**cDNA FLJ54710, highly similar to Target of Myb protein 1 (B4DKQ5) in Homo sapiens**

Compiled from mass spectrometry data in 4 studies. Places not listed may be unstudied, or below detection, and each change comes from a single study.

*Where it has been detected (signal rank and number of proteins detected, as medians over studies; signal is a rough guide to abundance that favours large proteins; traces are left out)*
gingival fibroblasts (Homo sapiens with Human alphaherpesvirus 1) [rank 1200 of 5200 (1 study)]
coronary artery smooth muscle cells [rank 1100 of 3400 (1 study)]
craniopharyngioma [rank 1900 of 5300 (1 study)]

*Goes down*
interferon gamma (M1 polarisation) vs M-CSF-only control — surface proteins of human monocyte-derived macrophages differentiated in culture from CD14+ blood monocytes — 2.5x (n=2)
interleukin-4 (M2a polarisation) vs M-CSF-only control — surface proteins of human monocyte-derived macrophages differentiated in culture from CD14+ blood monocytes — 2.1x (n=2)